MEIS3P2 (Putative homeobox protein Meis3-like 2), Homo sapiens [A8K0S8]

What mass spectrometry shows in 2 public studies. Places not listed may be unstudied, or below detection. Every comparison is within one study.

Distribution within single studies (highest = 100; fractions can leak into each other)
fractions of neural stem cells: nucleus 100, whole 34, cytosol 16

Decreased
human HEK293T cells; MG132 vs DMSO in cysteine-free medium: 1.7× (n=4)

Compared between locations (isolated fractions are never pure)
human neural stem cells; nucleus vs whole cell input: 2.9× higher (n=4)
human neural stem cells; nucleus vs cytosol: 6.1× higher (n=4)